# DHODH (Dihydroorotate dehydrogenase (quinone), mitochondrial) in Homo sapiens (entries 1 to 281 of 563)

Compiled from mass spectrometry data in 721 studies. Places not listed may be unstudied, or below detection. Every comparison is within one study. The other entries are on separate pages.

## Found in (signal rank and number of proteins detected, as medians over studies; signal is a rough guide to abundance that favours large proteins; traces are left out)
occipital artery [rank 790 of 4200 (1 study)]
soleus muscle [rank 840 of 4700 (2 studies, 250 to 1400)]
temporal artery [rank 820 of 4200 (1 study)]
kidney tubulointerstitium [rank 1100 of 6800 (1 study)]
B-ALL cells [rank 610 of 1800 (1 study)]
anterior lens capsule [rank 1200 of 5500 (1 study)]
mammary xenograft tumor (Homo sapiens with Mus musculus) [rank 1500 of 8100 (1 study)]
BT-20 cells [rank 1400 of 6000 (2 studies, 1200 to 1500)]
KYSE-270 cells [rank 1600 of 8300 (1 study)]
skin tumor [rank 1400 of 6500 (1 study)]
SU.86.86 cells [rank 1600 of 7900 (1 study)]
proximal tubular epithelial cells [rank 1500 of 6400 (1 study)]
heart left ventricle [rank 1600 of 6800 (2 studies, 1400 to 1700)]
PSN1 cells [rank 1800 of 8900 (1 study)]
leukemic stem/progenitor cells [rank 1700 of 7800 (1 study)]
LNCaP cells [rank 1500 of 6000 (7 studies, 870 to 2500)]
articular chondrocytes [rank 1700 of 7200 (1 study)]
Huh7 cells (Homo sapiens with SARS coronavirus) [rank 1600 of 6500 (1 study)]
imBMEP-A cells [rank 1200 of 3500 (1 study)]
Huh7 cells (Homo sapiens with MERS coronavirus) [rank 1800 of 6900 (1 study)]
differentiated neural progenitor cells [rank 1700 of 5900 (1 study)]
pancreatic cancer cells [rank 1700 of 6300 (3 studies, 680 to 3600)]
1321N1 cells [rank 2300 of 11000 (1 study)]
prostate cancer cells [rank 1900 of 7100 (3 studies, 600 to 2900)]
H441 cells [rank 1900 of 7600 (3 studies, 1700 to 2000)]
left ventricle [rank 1700 of 5600 (4 studies, 1300 to 2400)]
OV231 cells [rank 1900 of 7200 (1 study)]
AsPC-1 cells [rank 1900 of 6700 (1 study)]
prostate tumor orthograft (Homo sapiens with Mus musculus) [rank 1200 of 3000 (1 study)]
TEX cells [rank 1900 of 6800 (1 study)]
mobilized peripheral blood CD34+ cells [rank 2100 of 8300 (1 study)]
LS1034 cells [rank 2100 of 7900 (1 study)]
peripheral blood leukocytes [rank 1500 of 4100 (1 study)]
HEK293T cells (Homo sapiens with Severe acute respiratory syndrome coronavirus 2) [rank 1700 of 5200 (1 study)]
skeletal muscle [rank 1500 of 4200 (3 studies, 1500 to 1900)]
interventricular septum [rank 1800 of 5400 (1 study)]
SK-BR-3 cells [rank 1600 of 4400 (2 studies, 1500 to 1700)]
sperm [rank 1500 of 3600 (4 studies, 1400 to 2600)]
JJN-3 cells [rank 2300 of 8400 (1 study)]
LS180 cells [rank 2600 of 11000 (1 study)]
kidney [rank 1600 of 4200 (4 studies, 1400 to 2100)]
HL-60 cells [rank 1900 of 5700 (3 studies, 1400 to 3500)]
MKN45 cells [rank 1200 of 2400 (1 study)]
MCF7 and T47D cells [rank 2200 of 7400 (1 study)]
AML cells [rank 1900 of 5800 (4 studies, 1400 to 2300)]
bile duct [rank 1700 of 4600 (1 study)]
SKM-1 cells [rank 2000 of 6000 (1 study)]
tumor pericytes [rank 1900 of 5600 (1 study)]
acute myeloid leukemia cells [rank 1700 of 4300 (1 study)]
GP2d cells [rank 2000 of 6200 (1 study)]
QBI-293 cells [rank 2200 of 7000 (1 study)]
bladder cancer cell lines [rank 1800 of 4900 (1 study)]
kidney cortex [rank 1800 of 4600 (2 studies, 1700 to 1800)]
cultured breast cell line [rank 2200 of 6900 (1 study)]
MD55A3 cells [rank 2300 of 7700 (1 study)]
synovial membrane [rank 2200 of 7000 (1 study)]
22Rv1 cells [rank 2000 of 6000 (5 studies, 1500 to 3100)]
SW620 cells [rank 2100 of 6500 (5 studies, 1400 to 2800)]
iPSC-derived cardioids [rank 1800 of 4600 (1 study)]
OCI-AML3 cells [rank 1900 of 5200 (2 studies, 1300 to 2600)]
cultured cancer cells [rank 2400 of 8300 (1 study)]
H460 cells [rank 2200 of 6500 (1 study)]
ovarian clear cell carcinoma cells [rank 2100 of 6100 (1 study)]
OCI-AML2 cells [rank 2000 of 5200 (2 studies, 1300 to 2600)]
RPMI-8226 cells [rank 2100 of 6200 (2 studies, 1400 to 2800)]
CD4+ T cells [rank 2400 of 7700 (2 studies, 1100 to 3700)]
RKO cells [rank 2100 of 5900 (7 studies, 1600 to 2300)]
left atrium [rank 2000 of 5300 (1 study)]
DKFZ-BT40 cells [rank 2100 of 5600 (1 study)]
cultured adipocytes [rank 2100 of 6000 (1 study)]
HUVEC-CS cells [rank 2100 of 5900 (1 study)]
patient-derived tumoroids [rank 2300 of 6600 (1 study)]
T47D cells [rank 2100 of 5600 (5 studies, 1900 to 3700)]
granulosa cells [rank 1900 of 4600 (1 study)]
adrenal gland [rank 2300 of 6900 (2 studies, 1400 to 3300)]
MOLT-4 cells [rank 2200 of 6100 (1 study)]
peripheral blood AML blasts [rank 2100 of 5500 (1 study)]
OPM-2 cells [rank 2500 of 8100 (1 study)]
MV4-11 cells [rank 2300 of 6300 (6 studies, 1200 to 3400)]
SiHa cells (Homo sapiens with Human papillomavirus type 16) [rank 1800 of 3900 (1 study)]
myocardium [rank 1500 of 2800 (1 study)]
HT-1080 cells [rank 2600 of 8200 (3 studies, 2100 to 2600)]
NUGC-4 cells [rank 1400 of 2300 (1 study)]
thyroid [rank 1300 of 2200 (1 study)]
kidney tubules [rank 2000 of 5000 (1 study)]
lung adenocarcinoma cells [rank 2400 of 7100 (2 studies, 1500 to 3300)]
pancreatic duct-like organoids [rank 1800 of 3900 (1 study)]
heart [rank 1900 of 4300 (2 studies, 1800 to 2000)]
HepaRG cells [rank 1400 of 2400 (1 study)]
subcutaneous adipose tissue [rank 2000 of 4800 (2 studies, 1600 to 2400)]
TT cells [rank 2600 of 8100 (1 study)]
1BR3-hTERT cells [rank 2500 of 7400 (1 study)]
primary hepatocytes [rank 2100 of 5400 (2 studies, 1700 to 2600)]
PLB-985 cells [rank 2200 of 5900 (1 study)]
rectal cancer [rank 1800 of 4000 (1 study)]
H1299 cells [rank 2500 of 7300 (3 studies, 760 to 2700)]
N/TERT-1 keratinocytes [rank 2400 of 6900 (1 study)]
hepatocytes [rank 1900 of 4100 (5 studies, 1500 to 2300)]
RH36 cells [rank 1900 of 4300 (1 study)]
MCF10A cells [rank 2500 of 7200 (5 studies, 1900 to 3300)]
pheochromocytoma cells [rank 1800 of 3600 (1 study)]
induced neurons [rank 2600 of 7600 (3 studies, 2600 to 5200)]
peripheral blood leukemia cells [rank 2200 of 5600 (3 studies, 2100 to 2800)]
VM-Cub-1 cells [rank 1500 of 2400 (1 study)]
ML-2 cells [rank 2300 of 5800 (1 study)]
iPSC-derived cardiomyocytes [rank 2400 of 6200 (3 studies, 2300 to 3200)]
diffuse intrinsic pontine glioma cells [rank 1900 of 3800 (1 study)]
HaCaT cells [rank 2500 of 6600 (5 studies, 1300 to 3500)]
HCT116 cells [rank 2300 of 5900 (26 studies, middle half 2100 to 2600)]
neural stem cells [rank 2800 of 8400 (2 studies, 2600 to 3000)]
MDA-MB-415 cells [rank 2000 of 4000 (1 study)]
right atrium [rank 2200 of 5200 (2 studies, 1900 to 2500)]
U-87 MG cells [rank 2700 of 7900 (2 studies, 2500 to 3000)]
jejunal enteroids [rank 2500 of 6700 (1 study)]
neutrophils [rank 1700 of 2900 (1 study)]
MIA PaCa-2 cells [rank 2400 of 6100 (9 studies, middle half 1900 to 2800)]
MCF-7 cells [rank 2500 of 6400 (21 studies, middle half 1700 to 2900)]
MEG-01 cells [rank 2700 of 7300 (2 studies, 1900 to 3400)]
GSC456 glioblastoma stem cells [rank 2600 of 7000 (1 study)]
hepatocyte-like cells [rank 1800 of 3300 (1 study)]
A375 cells [rank 2500 of 6000 (13 studies, middle half 1900 to 2700)]
OE33 cells [rank 2400 of 5500 (1 study)]
myotubes [rank 2200 of 4800 (1 study)]
SIG-M5 cells [rank 2500 of 5800 (1 study)]
valve interstitial cells [rank 2800 of 7600 (1 study)]
143B cells [rank 2200 of 4500 (1 study)]
SK-MEL-147 cells [rank 2900 of 8000 (1 study)]
SW1710 cells [rank 1600 of 2500 (1 study)]
HEL92.1.7 cells [rank 2500 of 5800 (1 study)]
endothelial colony forming cells [rank 3000 of 8300 (1 study)]
Huh7 cells (Homo sapiens with Severe acute respiratory syndrome coronavirus 2) [rank 2900 of 7600 (1 study)]
T cells [rank 2200 of 4400 (5 studies, 1500 to 3400)]
K562 cells [rank 2700 of 6500 (18 studies, middle half 2200 to 3200)]
Caco-2 cells [rank 2600 of 6300 (2 studies, 2200 to 3100)]
EBC-1 cells [rank 2800 of 7100 (1 study)]
Merkel cell carcinoma xenograft tumor (Homo sapiens with Mus musculus) [rank 3400 of 11000 (1 study)]
LGG275 astrocytoma cells [rank 2400 of 5300 (1 study)]
Huh7 cells [rank 2800 of 7400 (9 studies, middle half 2400 to 3200)]
KM12 cells [rank 2700 of 6700 (1 study)]
SW1463 cells [rank 3100 of 8600 (1 study)]
hepatocyte spheroids [rank 1900 of 3400 (2 studies, 1800 to 2000)]
THP-1 cells (Homo sapiens with Semliki Forest virus) [rank 2300 of 4900 (1 study)]
PNT1A cells [rank 2400 of 5300 (1 study)]
hematopoietic stem cells [rank 2000 of 3500 (1 study)]
OECM-1 cells [rank 2700 of 6700 (1 study)]
SNU-C5 cells (Homo sapiens with Escherichia coli) [rank 3200 of 9100 (1 study)]
bronchoalveolar lavage fluid [rank 2300 of 4600 (1 study)]
OCI-Ly1 cells [rank 3000 of 7900 (1 study)]
dermal microvascular endothelial cells [rank 2700 of 6700 (2 studies, 2500 to 3000)]
UM-UC-3 cells [rank 2200 of 4100 (2 studies, 1300 to 3000)]
colorectal tumor [rank 2600 of 6100 (3 studies, 510 to 4600)]
U251 cells [rank 2700 of 6600 (2 studies, 2700 to 2800)]
glioma stem cells [rank 3100 of 8500 (2 studies, 2000 to 4300)]
giant cell tumor of bone cells [rank 2800 of 7000 (1 study)]
HMy2.C1R cells [rank 3000 of 7700 (1 study)]
NCI-H2030 cells [rank 2500 of 5600 (2 studies, 2200 to 2800)]
colorectal adenoma [rank 2400 of 5200 (2 studies, 2400 to 2500)]
BE(2)-C cells [rank 2900 of 7400 (1 study)]
LP-1 cells [rank 3100 of 8100 (1 study)]
Ramos cells [rank 2800 of 6600 (3 studies, 2700 to 2900)]
astrocytes (Homo sapiens with Human immunodeficiency virus 1 with Severe acute respiratory syndrome coronavirus 2) [rank 2500 of 5600 (1 study)]
EA.hy926 cells [rank 3000 of 7900 (2 studies, 2400 to 3700)]
MCF7-TR cells [rank 1900 of 3100 (1 study)]
iPSC-derived cardiac cells [rank 2800 of 6800 (1 study)]
SK-MEL-28 cells [rank 3600 of 11000 (1 study)]
SNU-C5 cells [rank 3100 of 8000 (1 study)]
liver [rank 2400 of 4800 (14 studies, middle half 1800 to 2900)]
LNCaP AI cells [rank 2800 of 6700 (1 study)]
MM.1S cells [rank 2600 of 5900 (7 studies, 2000 to 4900)]
Hs 578T cells [rank 2600 of 5800 (1 study)]
right ventricle myocardium [rank 1800 of 2600 (1 study)]
midbrain organoids [rank 2800 of 6300 (1 study)]
monocytes [rank 2200 of 3900 (1 study)]
HD-MB03 cells [rank 2300 of 4300 (2 studies, 1500 to 3100)]
HepG2 cells [rank 2800 of 6200 (19 studies, middle half 2300 to 3100)]
pluripotent stem cells [rank 2600 of 5600 (1 study)]
trophectoderm-like cells [rank 3300 of 8600 (1 study)]
Kasumi-1 cells [rank 2500 of 5200 (2 studies, 2500 to 2600)]
Calu-3 cells [rank 3000 of 7400 (2 studies, 2700 to 3400)]
HSC-6 cells [rank 2000 of 3200 (1 study)]
HCC1937 cells [rank 2200 of 4100 (1 study)]
CD34+ hematopoietic stem/progenitor cells [rank 3000 of 7000 (1 study)]
ME-1 cells [rank 2700 of 5800 (1 study)]
A375R cells [rank 2700 of 5600 (1 study)]
A549-hACE2 cells (Homo sapiens with Severe acute respiratory syndrome coronavirus 2) [rank 2900 of 6700 (1 study)]
pelvis bone marrow [rank 2600 of 5500 (1 study)]
osteosarcoma cells [rank 3000 of 7100 (1 study)]
peripheral blood mononuclear cells [rank 2800 of 6100 (4 studies, 2200 to 3800)]
OE19 cells [rank 2000 of 3200 (1 study)]
exocrine pancreas parenchyma [rank 2700 of 5900 (1 study)]
THP-1 cells [rank 2800 of 5900 (12 studies, middle half 2300 to 3000)]
A549 cells (Homo sapiens with Human adenovirus C serotype 5) [rank 2700 of 5600 (1 study)]
HMC3 cells [rank 3200 of 8100 (2 studies, 2200 to 4200)]
KG-1 cells [rank 2800 of 6000 (1 study)]
colorectal cancer organoids [rank 2900 of 6300 (2 studies, 2300 to 3400)]
astrocytes [rank 2700 of 5600 (1 study)]
RC-K8 cells [rank 3200 of 7800 (1 study)]
PL-21 cells [rank 2700 of 5700 (1 study)]
KM12L4a cells [rank 2700 of 5600 (1 study)]
DKFZ-BT66 cells [rank 2700 of 5700 (1 study)]
OVCAR-3 cells [rank 3400 of 8700 (2 studies, 2600 to 4100)]
AML blasts [rank 2700 of 5800 (2 studies, 2600 to 2900)]
A1847 cells [rank 2400 of 4400 (1 study)]
astrocytes (Homo sapiens with Severe acute respiratory syndrome coronavirus 2) [rank 2700 of 5600 (1 study)]
naive pluripotent stem cells [rank 2400 of 4300 (1 study)]
WM239A cells [rank 3100 of 7200 (1 study)]
A549-hACE2 cells [rank 3000 of 6700 (1 study)]
HaCaT cells (Homo sapiens with Human alphaherpesvirus 1) [rank 2900 of 6600 (1 study)]
RD cells [rank 3200 of 7700 (2 studies, 2300 to 4100)]
KMS-34 cells [rank 2500 of 4700 (1 study)]
PEO1 cells [rank 2900 of 6300 (1 study)]
HT-29 cells [rank 3200 of 7500 (5 studies, 1600 to 4000)]
Calu-3 cells (Homo sapiens with Severe acute respiratory syndrome coronavirus 2) [rank 3200 of 7400 (4 studies, 2400 to 4400)]
thoracic aorta [rank 3000 of 6800 (1 study)]
Flp-In T-REx 293 cells [rank 3400 of 8300 (1 study)]
JeKo-1 cells [rank 2700 of 5500 (1 study)]
breast tumor [rank 2800 of 5700 (2 studies, 2700 to 2800)]
BLM cells [rank 3200 of 7700 (1 study)]
U2OS cells [rank 3000 of 6700 (12 studies, middle half 2300 to 3600)]
SK-MEL-2 cells [rank 3000 of 6600 (1 study)]
kidney tubular epithelial cells [rank 3500 of 9200 (1 study)]
prostate cancer organoids [rank 3100 of 7100 (1 study)]
CD8+ T cells [rank 2000 of 2900 (1 study)]
A-498 cells [rank 3200 of 7400 (1 study)]
A431 cells [rank 3300 of 7900 (3 studies, 1800 to 4000)]
EOL-1 cells [rank 2900 of 5900 (1 study)]
BT-474 cells [rank 3300 of 7700 (2 studies, 3000 to 3600)]
pancreatic islets [rank 2900 of 5800 (2 studies, 2300 to 3400)]
BT40 cells [rank 2600 of 4600 (1 study)]
HepAD38 cells [rank 2500 of 4400 (1 study)]
white matter [rank 3100 of 6900 (1 study)]
OCI-AML5 cells [rank 2900 of 5900 (1 study)]
293T cells [rank 3300 of 7600 (1 study)]
GAMG cells [rank 3200 of 7000 (2 studies, 3100 to 3200)]
SK-N-SH cells (Homo sapiens with Severe acute respiratory syndrome coronavirus 2) [rank 2600 of 4600 (1 study)]
293T cells (Homo sapiens with Severe acute respiratory syndrome coronavirus 2) [rank 3300 of 7600 (1 study)]
HEL cells [rank 2800 of 5500 (1 study)]
KM12C cells [rank 3100 of 6800 (1 study)]
A549 cells [rank 3200 of 7100 (20 studies, middle half 3000 to 3600)]
placenta barrier model [rank 3200 of 7000 (1 study)]
CA1 region of hippocampus [rank 2800 of 5300 (1 study)]
pelvis [rank 2800 of 5400 (1 study)]
NB4 cells [rank 3000 of 6000 (1 study)]
jejunal enterocytes [rank 3000 of 6200 (1 study)]
Ishikawa cells [rank 3200 of 6800 (1 study)]
iPSC-derived macrophages [rank 3700 of 9100 (1 study)]
KG-1a cells [rank 3000 of 6000 (1 study)]
JHOC-5 cells [rank 3200 of 6900 (2 studies, 3100 to 3200)]
Expi293F cells [rank 2300 of 3400 (1 study)]
macrophages [rank 2300 of 3600 (2 studies, 2100 to 2500)]
NALM-6 cells [rank 3500 of 8100 (1 study)]
bone marrow mesenchymal stem cells [rank 3300 of 7100 (1 study)]
WaGa cells (Homo sapiens with Merkel cell polyomavirus) [rank 2400 of 4000 (1 study)]
MOLM-13 cells [rank 3000 of 5800 (3 studies, 1200 to 3100)]
KM12SM cells [rank 3200 of 6700 (1 study)]
jejunal mucosa [rank 3100 of 6400 (1 study)]
AC16 cells (Homo sapiens with Severe acute respiratory syndrome coronavirus 2) [rank 2600 of 4400 (1 study)]
embryonic stem cells [rank 3300 of 7200 (5 studies, 1800 to 4600)]
blood platelets [rank 2500 of 4100 (1 study)]
SUM159PT cells [rank 2900 of 5600 (4 studies, 2000 to 3500)]
AC16 cells [rank 3200 of 6500 (2 studies, 2300 to 4100)]
MDA-MB-231 cells [rank 3000 of 5700 (19 studies, middle half 2700 to 3500)]
hippocampus [rank 2900 of 5300 (1 study)]
SET-2 cells [rank 3000 of 5900 (1 study)]
iPSC-derived microglia [rank 3200 of 6700 (2 studies, 2300 to 4100)]
glioblastoma cells [rank 3300 of 6800 (4 studies, 1900 to 5900)]
MFM223 and MDA-MB-231 cells [rank 3300 of 6900 (1 study)]
A549-ACE2 cells [rank 3100 of 6000 (2 studies, 2500 to 3600)]
monocyte-derived mature dendritic cells [rank 2500 of 3800 (1 study)]
THP-1 macrophages [rank 2900 of 5600 (4 studies, 2800 to 4300)]
craniopharyngioma [rank 2400 of 3600 (1 study)]
VL-17A cells [rank 3100 of 6100 (1 study)]
2-cell embryo [rank 3100 of 6100 (1 study)]
bone marrow plasma cells [rank 3100 of 5900 (1 study)]
gastric cancer cell lines [rank 3400 of 7500 (1 study)]
lung [rank 3400 of 7300 (4 studies, 2400 to 5600)]
MNT-1 cells [rank 3000 of 5800 (2 studies, 2000 to 4100)]
NCI-H1975 cells [rank 3600 of 7900 (1 study)]
brain [rank 3000 of 5500 (2 studies, 2900 to 3000)]
hepatic progenitor cells [rank 2300 of 3400 (1 study)]
brain microvascular endothelial cells [rank 3200 of 6300 (2 studies, 3100 to 3300)]